**Vesicle associated membrane protein 3 (VAMP3), Canis lupus [J9P1V7]**

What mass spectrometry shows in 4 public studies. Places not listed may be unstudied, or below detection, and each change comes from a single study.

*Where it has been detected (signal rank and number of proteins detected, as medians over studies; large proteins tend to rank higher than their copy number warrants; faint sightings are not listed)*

- endothelial colony-forming cells [#650 of 7200 (1 study)]
- mammary tumor [#820 of 2000 (1 study)]

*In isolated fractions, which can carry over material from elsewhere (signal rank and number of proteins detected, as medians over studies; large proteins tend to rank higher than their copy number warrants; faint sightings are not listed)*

- distal colon, mucus [#910 of 3600 (1 study)]

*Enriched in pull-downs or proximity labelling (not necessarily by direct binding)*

- anti-GFP pull-downs from MDCK-C7 cells expressing tagged human claudins or GFP; claudin 15 pull-down vs GFP alone: 2.2× (n=4)
- anti-GFP pull-downs from MDCK-C7 cells expressing tagged human claudins or GFP; claudin 18.1 pull-down vs GFP alone: 2.6× (n=4)